Homo sapiens Dipeptidyl peptidase 8 (DPP8) [Q6V1X1]

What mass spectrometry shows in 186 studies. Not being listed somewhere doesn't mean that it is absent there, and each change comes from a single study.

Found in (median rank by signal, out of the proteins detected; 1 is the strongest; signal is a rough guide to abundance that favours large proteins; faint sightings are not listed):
  skull [no. 1500 of 5100 (1 study)]
  vertebra [no. 1700 of 5700 (1 study)]
  liver metastasis [no. 2100 of 7000 (1 study)]
  bronchoalveolar lavage fluid [no. 1800 of 4600 (1 study)]
  MCF10A cells [no. 2600 of 7300 (2 studies, 260 to 4900)]
  lung tumor [no. 2500 of 6800 (2 studies, 990 to 4100)]
  KBM-7 cells [no. 2700 of 7500 (1 study)]
  pelvis [no. 2300 of 5400 (1 study)]
  prefrontal cortex [no. 3000 of 8500 (1 study)]
  HEK293 Flp-In cells [no. 3000 of 8400 (1 study)]
  22Rv1 cells [no. 3000 of 7300 (1 study)]
  pelvis bone marrow [no. 2700 of 5500 (1 study)]
  skull bone marrow [no. 2400 of 4300 (1 study)]
  MCF7 and T47D cells [no. 3200 of 7400 (1 study)]
  myotubes [no. 2600 of 4800 (1 study)]
  bone marrow mesenchymal stem cells [no. 3200 of 7100 (1 study)]
  NCI-H1568 cells [no. 3200 of 7200 (1 study)]
  mobilized peripheral blood CD34+ cells [no. 3500 of 8300 (1 study)]
  giant cell tumor of bone cells [no. 3300 of 7000 (1 study)]
  kidney tubular epithelial cells [no. 3800 of 9200 (1 study)]
  A549-ACE2 cells (Homo sapiens with Severe acute respiratory syndrome-related coronavirus) [no. 3000 of 5700 (1 study)]
  leukemic stem/progenitor cells [no. 3500 of 7800 (1 study)]
  osteoblasts [no. 3300 of 7100 (1 study)]
  osteosarcoma cells [no. 3300 of 7100 (1 study)]
  sperm [no. 2800 of 5000 (3 studies, 2800 to 3100)]
  T cells [no. 2500 of 4000 (1 study)]
  mesangial cells [no. 3400 of 6800 (1 study)]
  fibroblasts (Homo sapiens with Murine respirovirus) [no. 3500 of 7300 (1 study)]
  fibroblasts [no. 3600 of 7300 (1 study)]
  Huh7 cells [no. 4200 of 9800 (3 studies, 3900 to 4900)]
  skeletal muscle [no. 3100 of 5100 (1 study)]
  D283 Med cells [no. 4200 of 9600 (1 study)]
  blood neutrophils [no. 3100 of 5000 (1 study)]
  choroid plexus organoids [no. 3500 of 6300 (1 study)]
  K029A cells [no. 3600 of 6600 (1 study)]
  cerebral organoids [no. 3500 of 6100 (1 study)]
  synovial membrane [no. 3800 of 7000 (1 study)]
  Jurkat cells [no. 3800 of 6800 (3 studies, 3000 to 4100)]
  A549-ACE2 cells (Homo sapiens with Severe acute respiratory syndrome coronavirus 2) [no. 3500 of 6000 (2 studies, 3000 to 4000)]
  AML cells [no. 3500 of 5700 (1 study)]
  colorectal tumor [no. 4200 of 8000 (2 studies, 1600 to 6700)]
  MCF7 cells [no. 3900 of 7000 (6 studies, 1100 to 6000)]
  brain [no. 3700 of 6300 (1 study)]
  MRC-5 cells [no. 3600 of 5900 (1 study)]
  MM.1S cells [no. 4200 of 7600 (2 studies, 3600 to 4700)]
  NB1 cells [no. 4300 of 8300 (2 studies, 3100 to 5600)]
  cervical squamous cell carcinoma cells [no. 3800 of 6300 (1 study)]
  HL-60 cells [no. 3700 of 5900 (1 study)]
  HEK293T cells [no. 4300 of 8100 (3 studies, 2900 to 5800)]
  dermal microvascular endothelial cells [no. 3900 of 6500 (1 study)]
  liver [no. 3500 of 5400 (2 studies, 3000 to 4000)]
  organotypic epidermis [no. 4000 of 6700 (1 study)]
  ML-2 cells [no. 3700 of 5800 (1 study)]
  OCI-Ly1 cells [no. 4300 of 7900 (1 study)]
  mesenchymal stem cells [no. 4000 of 6900 (2 studies, 3800 to 4200)]
  LS1034 cells [no. 4300 of 7900 (1 study)]
  iPSC-derived microglia [no. 4000 of 6700 (2 studies, 3700 to 4300)]
  exocrine pancreas parenchyma [no. 3700 of 5900 (1 study)]
  HAP1 cells [no. 4200 of 7200 (7 studies, 3200 to 6400)]
  MRC-5 cells (Homo sapiens with Simian adenovirus Y25 with Severe acute respiratory syndrome coronavirus 2) [no. 3800 of 5900 (1 study)]
  THP-1 cells [no. 3700 of 5700 (2 studies, 2700 to 4800)]
  A-498 cells [no. 4200 of 7400 (1 study)]
  melanoma [no. 4300 of 7400 (2 studies, 4200 to 4300)]
  bronchial epithelial cells (Homo sapiens with Severe acute respiratory syndrome coronavirus 2) [no. 3600 of 5400 (1 study)]
  bronchial epithelial cells [no. 3700 of 5500 (1 study)]
  bronchial epithelial cells (Homo sapiens with Severe acute respiratory syndrome-related coronavirus) [no. 3700 of 5400 (1 study)]
  SK-MEL-28 cells [no. 5200 of 11000 (1 study)]
  HT-1080 cells [no. 4100 of 6500 (2 studies, 2900 to 5300)]
  HFFF2 cells [no. 4100 of 6700 (1 study)]
  cancer-associated fibroblasts [no. 4100 of 6400 (1 study)]
  LNCaP cells [no. 4000 of 6300 (1 study)]
  testis [no. 3900 of 5700 (1 study)]
  GSC456 glioblastoma stem cells [no. 4300 of 7000 (1 study)]
  prostate cancer organoids [no. 4300 of 7100 (1 study)]
  SKM-1 cells [no. 4000 of 6000 (1 study)]
  T-ALL cells [no. 4500 of 7500 (1 study)]
  lentoid bodies [no. 4800 of 8700 (1 study)]
  U937 cells [no. 4200 of 6400 (1 study)]
  cardiac organoids [no. 4200 of 6600 (1 study)]
  Mono-Mac-6 cells [no. 4100 of 6000 (1 study)]
  A549-ACE2 cells [no. 4200 of 6300 (1 study)]
  A549-hACE2 cells (Homo sapiens with Severe acute respiratory syndrome coronavirus 2) [no. 4300 of 6700 (1 study)]
  A549-hACE2 cells [no. 4300 of 6700 (1 study)]
  lymphoma cell lines [no. 5100 of 9100 (1 study)]
  VCaP cells [no. 4500 of 7100 (1 study)]
  peripheral blood mononuclear cells [no. 4200 of 6100 (2 studies, 4100 to 4200)]
  SH-SY5Y cells [no. 5200 of 9400 (3 studies, 4700 to 5600)]
  NALM-6 cells [no. 4900 of 8100 (1 study)]
  HEK293 cells [no. 4700 of 7700 (9 studies, middle half 4200 to 5200)]
  DU145 cells [no. 4200 of 6000 (1 study)]
  TEX cells [no. 4500 of 6800 (1 study)]
  SW1990 cells [no. 4600 of 7000 (1 study)]
  midbrain organoids [no. 4300 of 6300 (1 study)]
  microglia [no. 4600 of 7200 (1 study)]
  GAMG cells [no. 4600 of 7000 (2 studies, 4500 to 4600)]
  BE(2)-C cells [no. 4700 of 7400 (1 study)]
  HCT116 cells [no. 5100 of 8700 (4 studies, 4100 to 6000)]
  HepG2 cells [no. 4700 of 7200 (3 studies, 4400 to 5500)]
  THP-1 macrophages [no. 4600 of 7100 (1 study)]
  glioma stem cells [no. 5100 of 8500 (2 studies, 4600 to 5600)]
  MIA PaCa-2 cells [no. 4600 of 7000 (1 study)]
  1321N1 cells [no. 5800 of 11000 (1 study)]
  A549 cells [no. 4900 of 7800 (6 studies, 4500 to 5600)]
  THP-1 macrophages (Homo sapiens with Vaccinia virus) [no. 4700 of 7200 (1 study)]
  A549 cells (Homo sapiens with Simian adenovirus Y25 with Severe acute respiratory syndrome coronavirus 2) [no. 4400 of 6400 (1 study)]
  renal proximal tubular epithelial cells (Homo sapiens with BK polyomavirus) [no. 4800 of 7500 (1 study)]
  PC-3 cells [no. 4900 of 7600 (3 studies, 4800 to 6200)]
  urothelial cells (Homo sapiens with BK polyomavirus) [no. 4800 of 7500 (1 study)]
  breast tumor [no. 4600 of 6700 (1 study)]
  placenta barrier model [no. 4800 of 7200 (1 study)]
  endothelial colony forming cells [no. 5100 of 8300 (1 study)]
  urothelial cells [no. 4900 of 7500 (1 study)]
  ARPE-19 cells [no. 5100 of 8300 (1 study)]
  WM239A cells [no. 4800 of 7200 (1 study)]
  AsPC-1 cells [no. 4600 of 6700 (1 study)]
  Huh7 cells (Homo sapiens with Severe acute respiratory syndrome coronavirus 2) [no. 4900 of 7600 (1 study)]
  renal proximal tubular epithelial cells [no. 4900 of 7500 (1 study)]
  293T cells (Homo sapiens with Severe acute respiratory syndrome coronavirus 2) [no. 5000 of 7600 (1 study)]
  cancer cell lines [no. 4800 of 6900 (2 studies, 4600 to 4900)]
  HaCaT cells [no. 5400 of 9000 (2 studies, 4500 to 6300)]
  293T cells [no. 5000 of 7600 (1 study)]
  A375 cells [no. 5200 of 8100 (3 studies, 4600 to 5700)]
  NCI-H929 cells [no. 5300 of 8500 (1 study)]
  cultured cancer cells [no. 5300 of 8300 (1 study)]
  MDA-MB-468 cells [no. 6000 of 11000 (1 study)]
  U-87 MG cells [no. 5000 of 7400 (1 study)]
  Flp-In 293 cells [no. 5100 of 7700 (1 study)]
  breast [no. 5100 of 7300 (1 study)]
  MDA-MB-231 cells [no. 5800 of 9400 (3 studies, 4500 to 6600)]
  Flp-In T-REx 293 cells [no. 5400 of 8300 (1 study)]
  HMy2.C1R cells [no. 5300 of 7700 (1 study)]
  induced pluripotent stem cells [no. 5300 of 8000 (1 study)]
  mammary xenograft tumor (Homo sapiens with Mus musculus) [no. 5500 of 8300 (1 study)]
  JJN-3 cells [no. 5500 of 8400 (1 study)]
  iPSC-derived astrocytes (Homo sapiens with JC polyomavirus) [no. 5300 of 7600 (1 study)]
  ovarian tumor [no. 5800 of 8900 (1 study)]
  SW620 cells [no. 5400 of 7900 (1 study)]
  lung [no. 6100 of 9800 (2 studies, 5900 to 6200)]
  SW480 cells [no. 5400 of 7900 (1 study)]
  HT-29 cells [no. 6000 of 9400 (2 studies, 5600 to 6400)]
  OPM-2 cells [no. 5500 of 8100 (1 study)]
  medulloblastoma [no. 5600 of 8200 (1 study)]
  TT cells [no. 5600 of 8100 (1 study)]
  medulloblastoma tumor [no. 5700 of 8300 (1 study)]
  LPS141 cells [no. 5700 of 8200 (1 study)]
  LS180 cells [no. 6600 of 11000 (1 study)]
  glioblastoma cells [no. 5900 of 8700 (2 studies, 4900 to 7000)]
  PSN1 cells [no. 6100 of 8900 (1 study)]
  prostate cancer cells [no. 6300 of 9600 (1 study)]
  Merkel cell carcinoma xenograft tumor (Homo sapiens with Mus musculus) [no. 7100 of 11000 (1 study)]

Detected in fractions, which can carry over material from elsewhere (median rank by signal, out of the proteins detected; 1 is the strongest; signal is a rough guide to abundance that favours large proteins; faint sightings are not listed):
  MCF7 cells, extracellular vesicles [no. 740 of 2600 (1 study)]

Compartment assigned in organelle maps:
  cytosol [Flp-In 293 cells, SGBS preadipocytes]
  cytosol, including cytoskeleton [HCC827 cells]

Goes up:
  SARS-CoV-2 infection (24 h) vs mock, in human Calu-3 cells: 1.4x (n=3)
  embryoid body differentiation vs undifferentiated stem cells, in embryoid bodies differentiated from human H9 embryonic stem cells vs human H9 embryonic stem cells: 1.4x (n=3)
  gefitinib-resistant HCC827/GR vs parental HCC827, in human HCC827 lung adenocarcinoma cells: 1.8x (n=3)
  day 8 vs day 0 of neuronal differentiation, in H9 human embryonic stem cells differentiating into induced neurons by NGN2 induction: 1.3x (n=2)
  day 10 vs day 0 of neuronal differentiation, in H9 human embryonic stem cells differentiating into induced neurons by NGN2 induction: 1.4x (n=2)
  day 12 vs day 0 of neuronal differentiation, in H9 human embryonic stem cells differentiating into induced neurons by NGN2 induction: 1.5x (n=2)
  day 7 of neuronal induction vs undifferentiated iPSCs, in human iPSC-derived cells carrying doxycycline-inducible NGN2, cultured feeder-free: 1.8x (n=3)
  day 14 of neuronal induction vs undifferentiated iPSCs, in human iPSC-derived cells carrying doxycycline-inducible NGN2, cultured feeder-free: 1.6x (n=3)
  day 60 vs day 5 of maturation, wild type, in human iPSC-derived cardiomyocytes: 54x (n=3)
  day 60 vs day 5 of maturation, cTnC D65A mutant, in human iPSC-derived cardiomyocytes: 14x (n=3)
  iPSC-derived endothelial cells (day 21) vs undifferentiated iPSCs, in human iPSC-derived endothelial cells vs human induced pluripotent stem cells: 8.2x (n=3)
  day 17 of differentiation vs day 0, in human induced pluripotent stem cells differentiated into keratinocytes in culture: 1.9x (n=5)
  day 7 of neuronal differentiation vs undifferentiated iPSCs, in human KOLF2.1J iPSCs differentiated into neurons in culture: 3.1x (n=5)
  day 10 of neuronal differentiation vs undifferentiated iPSCs, in human KOLF2.1J iPSCs differentiated into neurons in culture: 3.6x (n=5)
  day 14 of neuronal differentiation vs undifferentiated iPSCs, in human KOLF2.1J iPSCs differentiated into neurons in culture: 3x (n=5)
  day 21 of neuronal differentiation vs undifferentiated iPSCs, in human KOLF2.1J iPSCs differentiated into neurons in culture: 3.3x (n=5)
  heat shock (0 h recovery) vs mock shock, in NP-40-soluble proteins of human K562 cells: 1.3x (n=3)
  differentiation day 4 (96 h) vs proliferating myoblasts (day -1), in immortalized human KM155C25 skeletal muscle satellite cells: 1.3x (n=3)
  palbociclib (7 days) vs DMSO, in serum-containing medium, in human MDA-MB-231 breast cancer cells: 1.7x (n=2)
  palbociclib (7 days) vs DMSO, serum-free medium for the last 24 h, in human MDA-MB-231 breast cancer cells: 1.4x (n=3)
  10 nM crenolanib plus 50 nM HPI-1 vs DMSO control, in extracellular vesicles secreted by human MOLM-14 acute myeloid leukemia cells: 1.3x (n=3)
  day 8 vs day 0 of neuronal induction, 2D culture, in human ReNcell neural stem cells differentiated into neurons: 1.6x (n=2)
  day 18 vs day 0 of neuronal induction, 2D culture, in human ReNcell neural stem cells differentiated into neurons: 1.5x (n=2)

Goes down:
  CR-1-31-B (10 nM, 36 h) vs DMSO, in human A375 melanoma cells: 1.9x (n=4)
  neoplastic parenchyma vs histologically healthy acinar parenchyma, in microdissected parenchymal regions of pancreas from pancreatic ductal adenocarcinoma patients: 3.3x (n=9)
  DMAC1 knockout vs wild type, in human HEK293T cells: quantified only in wild type (n=3)
  iPSC 201B7 vs parental dermal fibroblasts, in human induced pluripotent stem cells 201B7 vs human dermal fibroblasts HDF1388 in culture: 3.2x (n=3)
  12 h after enzymatic dissociation vs undissociated monolayer, in human induced pluripotent stem cell-derived retinal pigment epithelium monolayers: 1.3x (n=3)
  10 µM TBBPA vs DMSO (8 days), in in vitro differentiated human SGBS adipocytes: 1.5x (n=4)
  MPP8 knockout vs non-targeting control, in human SK-N-BE2 neuroblastoma cells expressing Cas9: quantified only in NTC control (n=3)
  TBXT-inhibiting DARPin D4 vs control DARPin E3_5, both with IGFBP3 knockout, in human UM-Chor1 chordoma cells expressing Cas9: 1.6x (n=3)

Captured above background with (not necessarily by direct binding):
  HA-miniTurboID-DPP9 pull-down vs DPP9 knockout cells without bait, in streptavidin pull-downs of biotinylated proteins from human HEK293 DPP9 knockout Flp-In T-REx cells: quantified only in mTB-DPP9 bait (n=3)

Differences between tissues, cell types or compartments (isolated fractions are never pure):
  nucleus vs cytosol, resting cells, in Homo sapiens CD4+ T cells: 3.2x lower (n=3)
  membrane/organelle fraction vs cytosol, resting cells, in Homo sapiens CD4+ T cells: 2.7x lower (n=3)
  skull vs pelvis, in Homo sapiens: 1.7x higher (n=15)